**Mycobacterium tuberculosis Carboxylesterase Culp1 (cut7)**

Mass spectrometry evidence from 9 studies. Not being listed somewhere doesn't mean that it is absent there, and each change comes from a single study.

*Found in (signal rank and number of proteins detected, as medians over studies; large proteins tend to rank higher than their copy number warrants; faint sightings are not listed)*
cultured cells; rank 990 of 2100 (8 studies, middle half 660 to 1200)

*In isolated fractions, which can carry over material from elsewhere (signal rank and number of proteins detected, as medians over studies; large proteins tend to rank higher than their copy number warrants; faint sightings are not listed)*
cultured cells, culture medium; rank 31 of 730 (1 study)

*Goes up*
acid stress pH 4.5 vs pH 6.5 — culture filtrate of Mycobacterium tuberculosis clinical isolate S169 cultures — 1.9x (n=3)
streptomycin and telaprevir vs streptomycin alone — culture supernatant of Mycobacterium tuberculosis — 1.5x (n=3)